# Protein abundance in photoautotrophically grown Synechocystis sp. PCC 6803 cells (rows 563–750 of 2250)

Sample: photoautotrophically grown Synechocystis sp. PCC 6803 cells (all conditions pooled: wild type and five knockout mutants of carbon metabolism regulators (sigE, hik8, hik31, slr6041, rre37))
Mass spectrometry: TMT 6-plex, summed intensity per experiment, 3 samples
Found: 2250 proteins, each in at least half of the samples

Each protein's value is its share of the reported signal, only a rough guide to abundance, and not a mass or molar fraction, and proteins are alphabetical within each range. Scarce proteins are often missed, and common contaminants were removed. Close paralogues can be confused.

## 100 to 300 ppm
Id	Protein name
aroA	3-phosphoshikimate 1-carboxyvinyltransferase
aroB	3-dehydroquinate synthase
carA	Carbamoyl phosphate synthase small chain
ccaA	Carbonic anhydrase
chlB	Light-independent protochlorophyllide reductase subunit B
clpB1	Chaperone protein ClpB 1
clpP2	ATP-dependent Clp protease proteolytic subunit 2
cpcS1	Chromophore lyase CpcS/CpeS 1
cpcS2	Chromophore lyase CpcS/CpeS 2
cynS	Cyanate hydratase
cysS	Cysteine--tRNA ligase
dapA	4-hydroxy-tetrahydrodipicolinate synthase
dapF	Diaminopimelate epimerase
ddl	D-alanine--D-alanine ligase
deoC	Deoxyribose-phosphate aldolase
der	GTPase Der
dfa2	Putative diflavin flavoprotein A 2
dtd3	D-aminoacyl-tRNA deacylase
dxr	1-deoxy-D-xylulose 5-phosphate reductoisomerase
fbp	Fructose-1,6-bisphosphatase class 1
fda	Fructose-bisphosphate aldolase class 1
flpA	Protein FLAP1 homolog A
frmA	S-(hydroxymethyl)glutathione dehydrogenase
ftrC	Ferredoxin-thioredoxin reductase, catalytic chain
fur	Ferric uptake regulation protein
glk	Glucokinase
gloA	Probable lactoylglutathione lyase
gmk	Guanylate kinase
gpsA	Glycerol-3-phosphate dehydrogenase [NAD(P)+]
gpx1	Hydroperoxy fatty acid reductase gpx1
hemA	Glutamyl-tRNA reductase
hemF	Oxygen-dependent coproporphyrinogen-III oxidase
hisF	Imidazole glycerol phosphate synthase subunit HisF
hisH	Imidazole glycerol phosphate synthase subunit HisH
hisZ	ATP phosphoribosyltransferase regulatory subunit
hom	Homoserine dehydrogenase
ispG	4-hydroxy-3-methylbut-2-en-1-yl diphosphate synthase (ferredoxin)
lepA	Elongation factor 4
ligA	DNA ligase
lpxB	Lipid-A-disaccharide synthase
lpxD	UDP-3-O-acylglucosamine N-acyltransferase
lysA	Diaminopimelate decarboxylase
lysS	Lysine--tRNA ligase
mfd	Transcription-repair-coupling factor
minD	Septum site-determining protein MinD
murC	UDP-N-acetylmuramate--L-alanine ligase
murD	UDP-N-acetylmuramoylalanine--D-glutamate ligase
murE	UDP-N-acetylmuramoyl-L-alanyl-D-glutamate--2,6-diaminopimelate ligase
nadB	L-aspartate oxidase
ndbB	Demethylphylloquinone reductase NdbB
ndhO	NAD(P)H-quinone oxidoreductase subunit O
nifJ	Putative pyruvate-flavodoxin oxidoreductase
nnr	Bifunctional NAD(P)H-hydrate repair enzyme Nnr
ntcA	Global nitrogen regulator
pacS	Probable copper-transporting ATPase PacS
pbsA1	Heme oxygenase 1
ppsA	Phosphoenolpyruvate synthase
pyrC'	Probable dihydroorotase-like protein
pyrH	Uridylate kinase
raf1	RuBisCO accumulation factor 1
ribH	6,7-dimethyl-8-ribityllumazine synthase
rnj	Ribonuclease J
rub	Rubredoxin
sigA	RNA polymerase sigma factor SigA
sll0006	putative aminotransferase
sll0023	Sll0023 protein
sll0027	NADH dehydrogenase subunit 4 (involved in constitutive, low affinity CO2 uptake)
sll0036	Uncharacterized protein sll0036
sll0043	positive phototaxis protein, homologous to chemotaxis protein CheA, two-component hybrid histidine kinase
sll0053	biotin carboxylase
sll0069	Sll0069 protein
sll0086	Putative arsenical pump-driving ATPase
sll0136	aminopeptidase P
sll0148	Sll0148 protein
sll0172	periplasmic protein, function unknown
sll0414	Sll0414 protein
sll0497	Sll0497 protein
sll0553	Sll0553 protein
sll0577	Sll0577 protein
sll0585	Sll0585 protein
sll0630	unknown protein
sll0645	unknown protein
sll0816	Uncharacterized oxidoreductase sll0816
sll0854	Sll0854 protein
sll0936	Uncharacterized protein sll0936
sll1127	1,4-dihydroxy-2-naphthoate synthase
sll1178	Uncharacterized protein sll1178
sll1182	cytochrome b6-f complex alternative iron-sulfur subunit (Rieske iron sulfur protein)
sll1186	Sll1186 protein
sll1226	hydrogenase subunit of the bidirectional hydrogenase
sll1242	Uncharacterized methyltransferase sll1242
sll1272	unknown protein
sll1294	methyl-accepting chemotaxis protein
sll1304	Probable ketose 3-epimerase
sll1334	two-component sensor histidine kinase
sll1370	mannose-1-phosphate guanylyltransferase
sll1388	Universal stress protein Sll1388
sll1491	Uncharacterized WD repeat-containing protein sll1491
sll1496	mannose-1-phosphate guanyltransferase
sll1528	unknown protein
sll1533	twitching mobility protein
sll1545	glutathione S-transferase
sll1581	hypothetical protein
sll1654	Universal stress protein Sll1654
sll1663	phycocyanin alpha phycocyanobilin lyase related protein
sll1680	peptide-methionine (R)-S-oxide reductase
sll1757	Sll1757 protein
sll1769	Thylakoid protein sll1769
sll1927	ABC transporter ATP-binding protein
sll1961	Sll1961 protein
sll8049	type I site-specific deoxyribonuclease chain R
slr0038	Slr0038 protein
slr0042	probable porin
slr0051	periplasmic beta-type carbonic anhydrase
slr0079	probable general secretion pathway protein E
slr0172	hypothetical protein
slr0260	cob(I)alamin adenosyltransferase
slr0280	Slr0280 protein
slr0323	putative alpha-mannosidase
slr0439	unknown protein
slr0477	phosphoribosylglycinamide formyltransferase
slr0484	two-component sensor histidine kinase
slr0605	Slr0605 protein
slr0609	47 kD protein
slr0624	UDP-N-acetylglucosamine 2-epimerase
slr0650	Slr0650 protein
slr0670	Slr0670 protein
slr0689	Slr0689 protein
slr0721	malic enzyme
slr0809	dTDP-glucose 4,6-dehydratase
slr0924	periplasmic protein, function unknown
slr0938	probable UDP-N-acetylmuramyl tripeptide synthetase
slr0955	Uncharacterized tRNA/rRNA methyltransferase slr0955
slr0990	Slr0990 protein
slr1028	unknown protein
slr1042	two-component response regulator CheY subfamily
slr1139	Thioredoxin-like protein slr1139
slr1150	unknown protein
slr1205	similar to chlorobenzene dioxygenase, ferredoxin component
slr1208	probable oxidoreductase
slr1224	ATP-binding protein of sugar ABC transporter
slr1239	pyridine nucleotide transhydrogenase alpha subunit
slr1273	Slr1273 protein
slr1275	Slr1275 protein
slr1338	Slr1338 protein
slr1385	unknown protein
slr1411	Putative nickel insertion protein
slr1534	Putative carboxypeptidase slr1534
slr1541	Slr1541 protein
slr1600	Slr1600 protein
slr1610	putative C-3 methyl transferase
slr1648	Slr1648 protein
slr1659	Slr1659 protein
slr1666	pleiotropic regulatory protein homolog
slr1735	ATP-binding subunit of the ABC-type Bgt permease for basic amino acids and glutamine
slr1744	N-acetylmuramoyl-L-alanine amidase, periplasmic protein
slr1753	Slr1753 protein
slr1784	biliverdin reductase
slr1799	Slr1799 protein
slr1800	Slr1800 protein
slr1909	two-component response regulator NarL subfamily
slr1923	Slr1923 protein
slr1949	Thylakoid membrane protein slr1949
slr1975	N-acylglucosamine 2-epimerase
slr2005	periplasmic protein, function unknown
slr2018	unknown protein
slr2024	two-component response regulator CheY subfamily
slr2070	Slr2070 protein
slr2072	L-threonine deaminase
slr2088	acetohydroxy acid synthase
slr2123	similar to D-3-phosphoglycerate dehydrogenase
slr2131	RND multidrug efflux transporter
slr2144	periplasmic protein, function unknown
slr6028	unknown protein
slr6039	Slr6039 protein
slr7024	Slr7024 protein
slr7060	Slr7060 protein
speA1	Biosynthetic arginine decarboxylase 1
speA2	Biosynthetic arginine decarboxylase 2
spkB	Serine/threonine-protein kinase B
ssr1600	similar to anti-sigma f factor antagonist
suhB	Inositol-1-monophosphatase
thyX	Flavin-dependent thymidylate synthase
tpiA	Triosephosphate isomerase
trpD	Anthranilate phosphoribosyltransferase
trpS	Tryptophan--tRNA ligase
upp	Uracil phosphoribosyltransferase
ycf3	Photosystem I assembly protein Ycf3